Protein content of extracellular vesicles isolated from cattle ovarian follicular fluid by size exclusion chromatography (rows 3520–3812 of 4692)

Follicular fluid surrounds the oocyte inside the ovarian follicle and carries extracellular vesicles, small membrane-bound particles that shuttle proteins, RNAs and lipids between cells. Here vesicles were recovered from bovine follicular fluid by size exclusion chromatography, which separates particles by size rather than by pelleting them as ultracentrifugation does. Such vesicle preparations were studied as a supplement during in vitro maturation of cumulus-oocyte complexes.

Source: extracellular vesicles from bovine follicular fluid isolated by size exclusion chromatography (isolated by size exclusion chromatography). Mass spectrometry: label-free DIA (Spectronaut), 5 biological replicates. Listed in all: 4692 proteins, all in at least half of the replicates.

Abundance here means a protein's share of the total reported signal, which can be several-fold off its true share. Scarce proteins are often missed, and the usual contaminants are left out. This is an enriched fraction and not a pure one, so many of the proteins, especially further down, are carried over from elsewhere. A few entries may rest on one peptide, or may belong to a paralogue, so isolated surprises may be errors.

3520. SIAE Sialic acid acetylesterase [A0A4W2GWC4] — 22 ppm, found in 3 of 5
3521. MED16 Mediator of RNA polymerase II transcription subunit 16 [A0A4W2BYT6] — 22 ppm
3522. RFC5 Replication factor C subunit 5 [A0A4W2DZN7] — 22 ppm
3523. WDR24 GATOR complex protein WDR24 [A0A4W2E5M5] — 22 ppm, found in 4 of 5
3524. FAM172A Family with sequence similarity 172 member A [A0A4W2ENC8] — 22 ppm, found in 4 of 5
3525. ITPR1 Inositol 1,4,5-trisphosphate receptor [A0A4W2IQZ6] — 22 ppm, found in 3 of 5
3526. SLC39A7 Solute carrier family 39 member 7 [A0A4W2BY77] — 22 ppm
3527. IPO11 Importin 11 [A0A4W2FTF4] — 22 ppm
3528. SEMA4B Semaphorin 4B [A0A4W2GD35] — 22 ppm
3529. A0A4W2FKH6 Ig-like domain-containing protein — 22 ppm
3530. RMC1 Regulator of MON1-CCZ1 [A0A4W2FXP2] — 22 ppm
3531. WIPF3 WAS/WASL interacting protein family member 3 [A0A4W2FU70] — 22 ppm, found in 3 of 5
3532. PCYT1A choline-phosphate cytidylyltransferase [A0A4W2D0H2] — 22 ppm, found in 4 of 5
3533. GOPC Golgi associated PDZ and coiled-coil motif containing [A0A4W2CC44] — 22 ppm
3534. ATXN3 ubiquitinyl hydrolase 1 [A0A4W2C7R1] — 22 ppm
3535. ITCH E3 ubiquitin-protein ligase [A0A4W2CVC3] — 22 ppm
3536. PIN4 Peptidyl-prolyl cis-trans isomerase [A0A4W2GYD1] — 22 ppm, found in 4 of 5
3537. ARID1B AT-rich interaction domain 1B [A0A4W2G6E8] — 22 ppm
3538. SCAF8 SR-related CTD associated factor 8 [A0A4W2I3Q8] — 22 ppm, found in 4 of 5
3539. C1GALT1C1 C1GALT1 specific chaperone 1 [A0A4W2I4M1] — 22 ppm
3540. PUS1 Pseudouridine synthase 1 [A0A4W2G1C9] — 22 ppm, found in 4 of 5
3541. PRIM1 DNA primase [A0A4W2HPC1] — 22 ppm
3542. CRYZL1 Crystallin zeta like 1 [A0A4W2INR3] — 22 ppm
3543. PIP4K2C Phosphatidylinositol-5-phosphate 4-kinase type 2 gamma [A0A4W2FNY6] — 22 ppm
3544. TRAPPC12 Trafficking protein particle complex 12 [A0A4W2IMN0] — 22 ppm
3545. DHRS1 Dehydrogenase/reductase 1 [A0A4W2H292] — 22 ppm
3546. POLE3 DNA polymerase epsilon 3, accessory subunit [A0A4W2FHI6] — 22 ppm
3547. XYLT2 protein xylosyltransferase [A0A4W2HD33] — 22 ppm
3548. PPP6R3 Protein phosphatase 6 regulatory subunit 3 [A0A4W2BVD3] — 22 ppm
3549. PNKP Polynucleotide kinase 3'-phosphatase [A0A4W2H513] — 22 ppm
3550. RBM6 RNA binding motif protein 6 [A0A4W2FJ59] — 22 ppm, found in 4 of 5
3551. UBAP2L Ubiquitin associated protein 2 like [A0A4W2FF43] — 22 ppm
3552. ASCC3 Activating signal cointegrator 1 complex subunit 3 [A0A4W2F6G9] — 22 ppm
3553. NCDN Neurochondrin [A0A4W2DUS5] — 22 ppm
3554. USP48 ubiquitinyl hydrolase 1 [A0A4W2H854] — 22 ppm
3555. ARHGEF10 Rho guanine nucleotide exchange factor 10 [A0A4W2GHE3] — 22 ppm
3556. ITPK1 Inositol-tetrakisphosphate 1-kinase [A0A4W2CA80] — 22 ppm
3557. PSME3IP1 Proteasome activator subunit 3 interacting protein 1 [A0A4W2E6Q3] — 22 ppm, found in 4 of 5
3558. LOC113885839 Glutamate carboxypeptidase 2 [A0A4W2FV33] — 22 ppm
3559. PLS3 Plastin 3 [A0A4W2GJC9] — 22 ppm
3560. PGLYRP2 Peptidoglycan recognition protein 2 [A0A4W2G411] — 22 ppm
3561. FAM78A Family with sequence similarity 78 member A [A0A4W2FNN1] — 22 ppm
3562. MYO1E Myosin IE [A0A4W2CRU4] — 22 ppm
3563. ATG7 Ubiquitin-like modifier-activating enzyme ATG7 [A0A4W2DPC4] — 22 ppm
3564. HSD17B10 Hydroxysteroid 17-beta dehydrogenase 10 [A0A4W2FPB2] — 22 ppm
3565. CDC42BPA non-specific serine/threonine protein kinase [A0A4W2GXG5] — 22 ppm
3566. PRRC2A Proline rich coiled-coil 2A [A0A4W2I0A2] — 22 ppm
3567. ANKLE2 Ankyrin repeat and LEM domain containing 2 [A0A4W2HSI5] — 22 ppm
3568. S100A13 S100 calcium binding protein A13 [A0A4W2EXM9] — 22 ppm
3569. TXNDC12 Thioredoxin domain-containing protein 12 [A0A4W2DJ23] — 22 ppm
3570. MND1 RING-type E3 ubiquitin transferase [A0A4W2IL87] — 22 ppm
3571. ADGB Ras-related protein Rab [A0A4W2GRG5] — 22 ppm
3572. FUBP3 Far upstream element binding protein 3 [A0A4W2CTS4] — 22 ppm
3573. ARHGAP17 Rho GTPase activating protein 17 [A0A4W2DUC5] — 21 ppm
3574. TMEM9B TMEM9 domain family member B [A0A4W2CJY6] — 21 ppm
3575. PNN Pinin [A0A4W2IA00] — 21 ppm
3576. GYG2 Glycogenin 2 [A0A4W2FP25] — 21 ppm, found in 4 of 5
3577. LSG1 Large 60S subunit nuclear export GTPase 1 [A0A4W2EQT4] — 21 ppm
3578. DDX56 ATP-dependent RNA helicase [A0A4W2GA98] — 21 ppm, found in 4 of 5
3579. NAA25 N(alpha)-acetyltransferase 25, NatB auxiliary subunit [A0A4W2IE83] — 21 ppm
3580. GMDS GDP-mannose 4,6-dehydratase [A0A4W2GU68] — 21 ppm
3581. CRYAB Alpha-crystallin B chain [A0A4W2I814] — 21 ppm
3582. RPP38 Ribonuclease P/MRP subunit p38 [A0A4W2IEP0] — 21 ppm
3583. SRP9 Signal recognition particle 9 kDa protein [A0A4W2IFR9] — 21 ppm
3584. RRP9 Ribosomal RNA processing 9, U3 small nucleolar RNA binding protein [A0A4W2FDE2] — 21 ppm
3585. DAB2 DAB adaptor protein 2 [A0A4W2CE89] — 21 ppm
3586. FAM91A1 Family with sequence similarity 91 member A1 [A0A4W2CFG0] — 21 ppm
3587. RBBP6 RB binding protein 6, ubiquitin ligase [A0A4W2BRR3] — 21 ppm, found in 3 of 5
3588. ERO1A Endoplasmic reticulum oxidoreductase 1 alpha [A0A4W2F9L3] — 21 ppm
3589. CKM creatine kinase [A0A4W2CGU5] — 21 ppm
3590. OGFR Opioid growth factor receptor [A0A4W2GGT4] — 21 ppm
3591. XPOT Exportin-T [A0A4W2EIK0] — 21 ppm
3592. MYO9B Myosin IXB [A0A4W2HTS5] — 21 ppm
3593. SELENOO Selenoprotein O [A0A4W2HI75] — 21 ppm
3594. RALGPS2 Ral GEF with PH domain and SH3 binding motif 2 [A0A4W2CSC0] — 21 ppm
3595. ANG Ribonuclease 4 [A0A4W2D206] — 21 ppm
3596. S100A14 S100 calcium binding protein A14 [A0A4W2DHF6] — 21 ppm
3597. MBNL2 Muscleblind like splicing regulator 2 [A0A4W2CSR0] — 21 ppm
3598. RBM10 RNA binding motif protein 10 [A0A4W2H851] — 21 ppm, found in 4 of 5
3599. IDE Insulin degrading enzyme [A0A4W2GXV7] — 21 ppm
3600. SEC31B SEC31 homolog B, COPII coat complex component [A0A4W2FJL1] — 21 ppm
3601. IFNGR1 Interferon gamma receptor 1 [A0A4W2H2C2] — 21 ppm
3602. NDFIP2 Nedd4 family interacting protein 2 [A0A4W2EM31] — 21 ppm
3603. HSF1 Heat shock transcription factor 1 [A0A4W2FFB9] — 21 ppm
3604. IL4I1 Interleukin 4 induced 1 [A0A4W2HBC7] — 21 ppm
3605. GATA6 GATA binding protein 6 [A0A4W2FXQ7] — 21 ppm, found in 4 of 5
3606. BCAS2 Pre-mRNA-splicing factor SPF27 [A0A4W2GE66] — 21 ppm, found in 4 of 5
3607. UBLCP1 Ubiquitin-like domain-containing CTD phosphatase 1 [A0A4W2GTJ3] — 21 ppm
3608. DKKL1 Dickkopf like acrosomal protein 1 [A0A4W2H3H5] — 21 ppm
3609. ACD ACD shelterin complex subunit and telomerase recruitment factor [A0A4W2CEF1] — 21 ppm, found in 3 of 5
3610. SLTM SAFB like transcription modulator [A0A4W2GC41] — 21 ppm
3611. WTAP Pre-mRNA-splicing regulator WTAP [A0A4W2HT04] — 21 ppm
3612. ACTR10 Actin related protein 10 [A0A4W2D5Y4] — 21 ppm
3613. POP7 POP7 homolog, ribonuclease P/MRP subunit [A0A4W2HNQ4] — 21 ppm, found in 3 of 5
3614. NDUFS1 NADH:ubiquinone oxidoreductase core subunit S1 [A0A4W2IRJ6] — 21 ppm
3615. RALGAPA1 Ral GTPase activating protein catalytic alpha subunit 1 [A0A4W2H1R6] — 21 ppm
3616. LOC113883816 Beta-glucuronidase [A0A4W2IGF6] — 21 ppm
3617. ARHGEF40 Rho guanine nucleotide exchange factor 40 [A0A4W2EPS8] — 21 ppm
3618. EIF4E2 Eukaryotic translation initiation factor 4E family member 2 [A0A4W2HUB2] — 21 ppm, found in 4 of 5
3619. GTF2B Transcription initiation factor IIB [A0A4W2CXR7] — 21 ppm
3620. GBE1 1,4-alpha-glucan branching enzyme [A0A4W2GH94] — 21 ppm
3621. VPS26C VPS26 endosomal protein sorting factor C [A0A4W2E2L5] — 21 ppm
3622. TOP2A DNA topoisomerase 2 [A0A4W2ITE4] — 21 ppm
3623. GOLGA5 Golgin subfamily A member 5 [A0A4W2G9L9] — 21 ppm
3624. SNRPB2 Small nuclear ribonucleoprotein polypeptide B2 [A0A4W2E3D4] — 21 ppm
3625. CASP3 Caspase 3 [A0A4W2FY52] — 21 ppm, found in 4 of 5
3626. PAOX Mitochondrial ribosome associated GTPase 1 [A0A4W2GXW1] — 21 ppm
3627. RBM15 RNA binding motif protein 15 [A0A4W2ERK4] — 21 ppm
3628. RBSN Rabenosyn, RAB effector [A0A4W2H254] — 21 ppm, found in 4 of 5
3629. COLEC10 Collectin subfamily member 10 [A0A4W2CKZ1] — 21 ppm
3630. STK39 non-specific serine/threonine protein kinase [A0A4W2DEK9] — 21 ppm
3631. PTPN11 protein-tyrosine-phosphatase [A0A4W2C7B5] — 21 ppm
3632. MPPE1 Metallophosphoesterase 1 [A0A4W2FGN1] — 21 ppm
3633. TWF1 Twinfilin actin binding protein 1 [A0A4W2CZB3] — 21 ppm, found in 4 of 5
3634. RAP1GDS1 Rap1 GTPase-GDP dissociation stimulator 1 [A0A4W2DF42] — 21 ppm
3635. FAF2 Fas associated factor family member 2 [A0A4W2DAD8] — 21 ppm
3636. COPS6 COP9 signalosome complex subunit 6 [A0A4W2HRZ6] — 21 ppm
3637. SPINT2 Serine peptidase inhibitor, Kunitz type 2 [A0A4W2E3F6] — 21 ppm
3638. NPR2 Guanylate cyclase [A0A4W2FBR3] — 21 ppm
3639. SCYL2 SCY1 like pseudokinase 2 [A0A4W2GBB1] — 21 ppm
3640. CYB5D2 Neuferricin [A0A4W2FJ03] — 21 ppm
3641. TFG Trafficking from ER to golgi regulator [A0A4W2DHW2] — 21 ppm
3642. GEMIN8 Gem nuclear organelle associated protein 8 [A0A4W2HE60] — 21 ppm
3643. NPC2 NPC intracellular cholesterol transporter 2 [A0A4W2GY29] — 21 ppm, found in 4 of 5
3644. RALGAPB Ral GTPase activating protein non-catalytic beta subunit [A0A4W2HIN3] — 21 ppm
3645. ORC2 Origin recognition complex subunit 2 [A0A4W2CZV6] — 21 ppm
3646. ISY1 ISY1 splicing factor homolog [A0A4W2DU62] — 21 ppm
3647. TRIP6 Thyroid hormone receptor interactor 6 [A0A4W2FL51] — 21 ppm, found in 4 of 5
3648. PDE4DIP Phosphodiesterase 4D interacting protein [A0A4W2GK47] — 21 ppm
3649. IKBKB IkappaB kinase [A0A4W2IL24] — 21 ppm
3650. TRAPPC5 Trafficking protein particle complex 5 [A0A4W2HEV4] — 21 ppm
3651. ERAP2 Aminopeptidase [A0A4W2H5M5] — 21 ppm
3652. LOC113883734 Tryptase-2 [A0A4W2H1W8] — 21 ppm
3653. AK2 Adenylate kinase 2, mitochondrial [A0A4W2CVV3] — 21 ppm
3654. PSMB7 Proteasome subunit beta [A0A4W2CWR8] — 20 ppm
3655. PRMT6 Protein arginine methyltransferase 6 [A0A4W2ERD2] — 20 ppm, found in 3 of 5
3656. HEATR6 HEAT repeat-containing protein 6 [A0A4W2GJW0] — 20 ppm
3657. ZNF622 Zinc finger protein 622 [A0A4W2HCZ4] — 20 ppm, found in 4 of 5
3658. COMMD9 COMM domain containing 9 [A0A4W2HYT4] — 20 ppm
3659. SLC17A5 Solute carrier family 17 member 5 [A0A4W2E0U6] — 20 ppm
3660. OCIAD1 OCIA domain-containing protein 1 [A0A4W2FFY3] — 20 ppm
3661. RANBP2 E3 SUMO-protein ligase RanBP2-like [A0A4W2FX56] — 20 ppm
3662. NCK2 Cytoplasmic protein [A0A4W2FUX8] — 20 ppm, found in 4 of 5
3663. MAD1L1 Mitotic arrest deficient 1 like 1 [A0A4W2HZE1] — 20 ppm
3664. CMSS1 Cms1 ribosomal small subunit homolog [A0A4W2I039] — 20 ppm
3665. MTR Methionine synthase [A0A4W2GLI4] — 20 ppm, found in 4 of 5
3666. SIRT2 Sirtuin 2 [A0A4W2HKH4] — 20 ppm, found in 3 of 5
3667. CPSF4 Cleavage and polyadenylation specificity factor subunit 4 [A0A4W2E472] — 20 ppm
3668. CTU2 Cytoplasmic tRNA 2-thiolation protein 2 [A0A4W2FHP3] — 20 ppm
3669. HINT3 Histidine triad nucleotide binding protein 3 [A0A4W2FQ60] — 20 ppm
3670. FMNL2 Formin like 2 [A0A4W2GAX3] — 20 ppm
3671. YTHDF2 YTH domain-containing family protein [A0A4W2ECK5] — 20 ppm
3672. COMMD5 COMM domain-containing protein 5 [A0A4W2FIQ4] — 20 ppm
3673. CPPED1 Serine/threonine-protein phosphatase CPPED1 [A0A4W2FQQ3] — 20 ppm
3674. NEK7 NIMA related kinase 7 [A0A4W2C3D3] — 20 ppm
3675. PPP5C Serine/threonine-protein phosphatase [A0A4W2CHI0] — 20 ppm
3676. IBTK Inhibitor of Bruton tyrosine kinase [A0A4W2FSV9] — 20 ppm
3677. PPFIA1 PTPRF interacting protein alpha 1 [A0A4W2GLR9] — 20 ppm, found in 4 of 5
3678. TBCC Tubulin folding cofactor C [A0A4W2C1A9] — 20 ppm, found in 3 of 5
3679. RRP1 Ribosomal RNA processing 1 [A0A4W2GDT8] — 20 ppm, found in 4 of 5
3680. DDX42 RNA helicase [A0A4W2GBF5] — 20 ppm
3681. ZDHHC20 Palmitoyltransferase [A0A4W2F8X6] — 20 ppm
3682. SAP18 Histone deacetylase complex subunit SAP18 [A0A4W2F8J6] — 20 ppm, found in 4 of 5
3683. CUL9 Cullin 9 [A0A4W2FA65] — 20 ppm
3684. SUMF2 Sulfatase modifying factor 2 [A0A4W2BN57] — 20 ppm, found in 4 of 5
3685. HSPBP1 HSPA (Hsp70) binding protein 1 [A0A4W2CL80] — 20 ppm
3686. PGAP4 Fructose-bisphosphate aldolase [A0A4W2ES65] — 20 ppm
3687. SLC37A4 Solute carrier family 37 member 4 [A0A4W2CBB5] — 20 ppm, found in 4 of 5
3688. CDK5RAP2 CDK5 regulatory subunit-associated protein 2 [A0A4W2FDS1] — 20 ppm
3689. WDR36 WD repeat domain 36 [A0A4W2EPR9] — 20 ppm
3690. PRDX3 Peroxiredoxin 3 [A0A4W2C6I3] — 20 ppm
3691. METTL1 tRNA (guanine-N(7)-)-methyltransferase [A0A4W2FIW1] — 20 ppm
3692. ZYX Zyxin [A0A4W2HK71] — 20 ppm
3693. PTMA Prothymosin alpha [A0A4W2FZ74] — 20 ppm
3694. NMT2 Glycylpeptide N-tetradecanoyltransferase [A0A4W2GWQ9] — 20 ppm
3695. ME2 Malic enzyme [A0A4W2BX53] — 20 ppm
3696. HSDL2 Hydroxysteroid dehydrogenase like 2 [A0A4W2FJG3] — 20 ppm
3697. GPN2 GPN-loop GTPase 2 [A0A4W2HCT2] — 20 ppm
3698. EXOSC5 Exosome component 5 [A0A4W2HXL4] — 20 ppm
3699. ANKRD13A Ankyrin repeat domain 13A [A0A4W2C940] — 20 ppm, found in 4 of 5
3700. FLRT3 Fibronectin leucine rich transmembrane protein 3 [A0A4W2FLK0] — 20 ppm
3701. UBXN6 UBX domain protein 6 [A0A4W2FSY1] — 20 ppm
3702. NEDD1 NEDD1 gamma-tubulin ring complex targeting factor [A0A4W2F3Y9] — 20 ppm
3703. B3GNT5 Hexosyltransferase [A0A4W2I5H3] — 20 ppm, found in 4 of 5
3704. GOT1 Aspartate aminotransferase [A0A4W2C4M9] — 20 ppm, found in 4 of 5
3705. POLR3C DNA-directed RNA polymerase III subunit RPC3 [A0A4W2GVQ4] — 20 ppm
3706. COMMD7 COMM domain containing 7 [A0A4W2EJG6] — 20 ppm, found in 3 of 5
3707. USP16 Ubiquitin carboxyl-terminal hydrolase 16 [A0A4W2F0P9] — 20 ppm
3708. PPIL2 RING-type E3 ubiquitin transferase [A0A4W2CPD8] — 20 ppm
3709. ROCK1 Rho-associated protein kinase [A0A4W2BUZ1] — 20 ppm
3710. CLIP1 CAP-Gly domain containing linker protein 1 [A0A4W2GAX4] — 20 ppm, found in 4 of 5
3711. ACSL1 Long-chain-fatty-acid--CoA ligase [A0A4W2EDB2] — 20 ppm
3712. AASDHPPT L-aminoadipate-semialdehyde dehydrogenase-phosphopantetheinyl transferase [A0A4W2FW90] — 20 ppm
3713. COL14A1 Collagen type XIV alpha 1 chain [A0A4W2H0Z7] — 20 ppm
3714. ZC3HAV1L Zinc finger CCCH-type containing, antiviral 1 like [A0A4W2CW93] — 20 ppm
3715. CNNM2 Metal transporter [A0A4W2FV17] — 20 ppm, found in 4 of 5
3716. MFSD10 Major facilitator superfamily domain containing 10 [A0A4W2D642] — 20 ppm
3717. RABGAP1 RAB GTPase activating protein 1 [A0A4W2GAS1] — 20 ppm
3718. ABLIM1 Actin binding LIM protein 1 [A0A4W2HXV9] — 20 ppm, found in 4 of 5
3719. RAF1 non-specific serine/threonine protein kinase [A0A4W2BS84] — 19 ppm
3720. HIKESHI Protein Hikeshi [A0A4W2C434] — 19 ppm
3721. BAAT Bile acid-CoA:amino acid N-acyltransferase [A0A4W2HQ70] — 19 ppm
3722. CUL3 Cullin 3 [A0A4W2GE76] — 19 ppm
3723. CD14 Monocyte differentiation antigen CD14 [A0A4W2DCZ9] — 19 ppm
3724. THOC5 THO complex 5 [A0A4W2CMQ8] — 19 ppm
3725. FTO Alpha-ketoglutarate-dependent dioxygenase FTO [A0A4W2CBT7] — 19 ppm
3726. RABEP2 Rabaptin, RAB GTPase binding effector protein 2 [A0A4W2BQY4] — 19 ppm
3727. KAT7 histone acetyltransferase [A0A4W2C2A0] — 19 ppm
3728. A0A4W2G7K2 Midkine — 19 ppm, found in 4 of 5
3729. ABI2 Abl interactor 2 [A0A4W2CKJ9] — 19 ppm
3730. HAUS4 HAUS augmin like complex subunit 4 [A0A4W2IEX6] — 19 ppm
3731. STX2 Syntaxin 2 [A0A4W2HR61] — 19 ppm
3732. VIPAS39 Spermatogenesis-defective protein 39 homolog [A0A4W2GP05] — 19 ppm
3733. EIF2B4 Eukaryotic translation initiation factor 2B subunit delta [A0A4W2CXI4] — 19 ppm
3734. ACAA1 Acetyl-CoA acyltransferase 1 [A0A4W2BUH3] — 19 ppm
3735. GTF2F2 General transcription factor IIF subunit 2 [A0A4W2GM07] — 19 ppm
3736. SMARCAL1 SWI/SNF-related matrix-associated actin-dependent regulator of chromatin subfamily A-like protein 1 [A0A4W2GSR4] — 19 ppm
3737. SLC25A11 Solute carrier family 25 member 11 [A0A4W2C7Q2] — 19 ppm
3738. TRMT61A tRNA (adenine(58)-N(1))-methyltransferase catalytic subunit TRMT61A [A0A4W2FRM9] — 19 ppm, found in 3 of 5
3739. GOLGA3 Golgin A3 [A0A4W2FWZ9] — 19 ppm
3740. SRSF4 Serine and arginine rich splicing factor 4 [A0A4W2ECE7] — 19 ppm, found in 3 of 5
3741. TMEM59 Transmembrane protein 59 [A0A4W2G2K9] — 19 ppm
3742. FBP1 fructose-bisphosphatase [A0A4W2D582] — 19 ppm
3743. GNB5 G protein subunit beta 5 [A0A4W2CQ19] — 19 ppm
3744. PSAPL1 Prosaposin like 1 [A0A4W2FM44] — 19 ppm
3745. APLP2 Amyloid beta precursor like protein 2 [A0A4W2F930] — 19 ppm
3746. AGAP3 ArfGAP with GTPase domain, ankyrin repeat and PH domain 3 [A0A4W2FTJ3] — 19 ppm
3747. LRIG1 Leucine rich repeats and immunoglobulin like domains 1 [A0A4W2IM63] — 19 ppm
3748. RIOK3 Serine/threonine-protein kinase RIO3 [A0A4W2HWI8] — 19 ppm, found in 3 of 5
3749. CNOT2 CCR4-NOT transcription complex subunit 2 [A0A4W2CTL5] — 19 ppm
3750. LOC113901898 Tetratricopeptide repeat protein 30 [A0A4W2F5E1] — 19 ppm, found in 3 of 5
3751. SSBP3 Single stranded DNA binding protein 3 [A0A4W2DE02] — 19 ppm, found in 4 of 5
3752. GPR55 G protein-coupled receptor 55 [A0A4W2G1H7] — 19 ppm, found in 3 of 5
3753. TTI1 TELO2 interacting protein 1 [A0A4W2D1B9] — 19 ppm
3754. STX17 Syntaxin 17 [A0A4W2EWU2] — 19 ppm, found in 3 of 5
3755. MCC MCC regulator of WNT signaling pathway [A0A4W2GHF0] — 19 ppm
3756. MICALL1 MICAL like 1 [A0A4W2GZG2] — 19 ppm
3757. CLSTN1 Calsyntenin 1 [A0A4W2GEB5] — 19 ppm
3758. CCDC25 Coiled-coil domain-containing protein 25 [A0A4W2IEL4] — 19 ppm
3759. AAMP Angio associated migratory cell protein [A0A4W2I674] — 19 ppm
3760. CCDC138 Coiled-coil domain containing 138 [A0A4W2ECY1] — 19 ppm, found in 4 of 5
3761. ATP5PD ATP synthase subunit d, mitochondrial [A0A4W2F4K2] — 19 ppm
3762. LYPLAL1 palmitoyl-protein hydrolase [A0A4W2F5M5] — 19 ppm
3763. QTRT2 Queuine tRNA-ribosyltransferase accessory subunit 2 [A0A4W2FSK9] — 19 ppm, found in 3 of 5
3764. PPP1R21 Protein phosphatase 1 regulatory subunit 21 [A0A4W2CGQ6] — 19 ppm
3765. RBM45 RNA binding motif protein 45 [A0A4W2HA69] — 19 ppm
3766. DCUN1D5 DCN1-like protein [A0A4W2C1Q4] — 19 ppm
3767. CAPN5 Calpain 5 [A0A4W2CHD9] — 19 ppm
3768. PTPN13 Tyrosine-protein phosphatase non-receptor type 13 [A0A4W2G5G6] — 19 ppm
3769. DHX29 ATP-dependent RNA helicase DHX29 [A0A4W2CTT7] — 19 ppm
3770. CBLB E3 ubiquitin-protein ligase CBL [A0A4W2HWF9] — 19 ppm
3771. A0A4W2I7G9 Collagen type XXVIII alpha 1 chain — 19 ppm, found in 4 of 5
3772. A0A4W2HN84 Ig-like domain-containing protein — 19 ppm
3773. MAPKAPK2 non-specific serine/threonine protein kinase [A0A4W2FGU4] — 19 ppm
3774. DIMT1 rRNA adenine N(6)-methyltransferase [A0A4W2FTJ4] — 19 ppm
3775. STK38 Serine/threonine kinase 38 [A0A4W2HEZ6] — 19 ppm
3776. SLC12A9 Solute carrier family 12 member 9 [A0A4W2FLY7] — 19 ppm
3777. PCSK5 Proprotein convertase subtilisin/kexin type 5 [A0A4W2FMP4] — 19 ppm
3778. CRYM Ketimine reductase mu-crystallin [A0A4W2HTH7] — 19 ppm, found in 4 of 5
3779. NACC1 Nuclear factor 1 [A0A4W2GM98] — 19 ppm
3780. INTS3 Integrator complex subunit 3 [A0A4W2FA01] — 19 ppm
3781. MYLK Myosin light chain kinase, smooth muscle [A0A4W2FEM3] — 19 ppm
3782. ELOVL1 Mediator of RNA polymerase II transcription subunit 8 [A0A4W2DAD5] — 19 ppm, found in 3 of 5
3783. SAT2 Spermidine/spermine N1-acetyltransferase family member 2 [A0A4W2GKK4] — 19 ppm
3784. PAWR Pro-apoptotic WT1 regulator [A0A4W2H9D8] — 19 ppm, found in 4 of 5
3785. SEC63 SEC63 homolog, protein translocation regulator [A0A4W2CE25] — 19 ppm
3786. TUT7 RNA uridylyltransferase [A0A4W2G8N0] — 19 ppm
3787. WDR13 WD repeat domain 13 [A0A4W2FD69] — 19 ppm
3788. TUT4 RNA uridylyltransferase [A0A4W2FXX7] — 19 ppm
3789. TAF9 TATA-box binding protein associated factor 9 [A0A4W2FYL9] — 19 ppm
3790. NUDCD1 NudC domain-containing protein 1 [A0A4W2D6J0] — 19 ppm
3791. ENGASE mannosyl-glycoprotein endo-beta-N-acetylglucosaminidase [A0A4W2FCL2] — 19 ppm
3792. TNPO2 Transportin 2 [A0A4W2IAM6] — 19 ppm
3793. CHUK IkappaB kinase [A0A4W2FIV6] — 19 ppm
3794. JAGN1 Jagunal homolog 1 [A0A4W2BP90] — 19 ppm, found in 4 of 5
3795. CRP Pentraxin family member [A0A4W2G7T2] — 19 ppm, found in 4 of 5
3796. CPSF2 Cleavage and polyadenylation specificity factor subunit 2 [A0A4W2C7R6] — 18 ppm
3797. ABCC1 ABC-type glutathione-S-conjugate transporter [A0A4W2FV77] — 18 ppm
3798. DUT Deoxyuridine 5'-triphosphate nucleotidohydrolase [A0A4W2CNU2] — 18 ppm
3799. TRIM33 RING-type E3 ubiquitin transferase [A0A4W2G9X0] — 18 ppm
3800. PCM1 Pericentriolar material 1 [A0A4W2BXF3] — 18 ppm
3801. KHNYN KH and NYN domain containing [A0A4W2D2R0] — 18 ppm
3802. CDKN2AIP CDKN2A interacting protein [A0A4W2G117] — 18 ppm
3803. TXNIP Thioredoxin interacting protein [A0A4W2GXQ8] — 18 ppm, found in 3 of 5
3804. TMEM219 Transmembrane protein 219 [A0A4W2GRX2] — 18 ppm, found in 4 of 5
3805. ARID1A AT-rich interaction domain 1A [A0A4W2CUT6] — 18 ppm
3806. ANGPTL8 Angiopoietin like 8 [A0A4W2H2K8] — 18 ppm
3807. DR1 Protein Dr1 [A0A4W2CZ96] — 18 ppm, found in 3 of 5
3808. FHIP1B Family with sequence similarity 160 member A2 [A0A4W2GHN7] — 18 ppm, found in 4 of 5
3809. NBN Nibrin [A0A4W2IP26] — 18 ppm
3810. TRMT1L TRMT1-like protein [A0A4W2H2B7] — 18 ppm
3811. FBLN7 Fibulin 7 [A0A4W2G7N3] — 18 ppm
3812. IFT20 Intraflagellar transport 20 [A0A4W2G450] — 18 ppm, found in 3 of 5